Pseudomonas aeruginosa Aconitate hydratase B (acnB) [Q9I2V5]

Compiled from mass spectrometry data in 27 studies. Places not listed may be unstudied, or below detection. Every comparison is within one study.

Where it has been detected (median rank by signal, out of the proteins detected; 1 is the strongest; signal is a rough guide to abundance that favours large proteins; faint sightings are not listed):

cultured cells — rank 56 of 2500 (18 studies, middle half 32 to 82)
cultured cells (Pseudomonas aeruginosa with Pseudomonas phage phiKZ) — rank 86 of 3000 (2 studies, 39 to 130)
cultured cells (Pseudomonas aeruginosa with Pseudomonas phage WCHPA-P1) — rank 96 of 3400 (1 study)
intracellular in epithelial cells (Pseudomonas aeruginosa with Homo sapiens) — rank 140 of 4200 (1 study)
pellicle biofilm — rank 610 of 1800 (1 study)

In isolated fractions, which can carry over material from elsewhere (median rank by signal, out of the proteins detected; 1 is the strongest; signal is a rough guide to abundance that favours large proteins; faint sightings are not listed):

cultured cells, cell surface — rank 10 of 930 (1 study)
cultured cells, polyphosphate granule-enriched pellet — rank 40 of 720 (1 study)
cultured cells, soluble fraction — rank 80 of 2200 (1 study)
cultured cells, membranes — rank 160 of 3600 (1 study)
cultured cells, culture medium — rank 74 of 520 (2 studies, 10 to 140)
cultured cells, extracellular vesicles — rank 250 of 1500 (2 studies, 180 to 310)

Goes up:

Pseudomonas aeruginosa UCBPP-PA14 cells in MOPS minimal medium | nutrient-replete growth vs 48 h nitrogen starvation | 3.2x (n=4)

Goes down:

Pseudomonas aeruginosa clinical isolate LESB58 grown in cation-adjusted Mueller-Hinton broth | carbenicillin (4 h) vs untreated 4 h control | 1.7x (n=4)